Title: STMN1 (Stathmin) in Callithrix jacchus [U3DF36]

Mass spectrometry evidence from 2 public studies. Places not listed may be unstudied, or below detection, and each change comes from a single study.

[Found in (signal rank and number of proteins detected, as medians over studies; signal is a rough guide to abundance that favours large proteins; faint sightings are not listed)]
  testis; no. 340 of 2500 (1 study)
  testicular peritubular cells; no. 560 of 2200 (1 study)

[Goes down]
  immortalized marmoset testicular peritubular cells (iMKTPC) in culture; bleomycin (25 µg/ml, 24 h, analysed after 10 days) vs DMSO vehicle: 3.9× (n=4)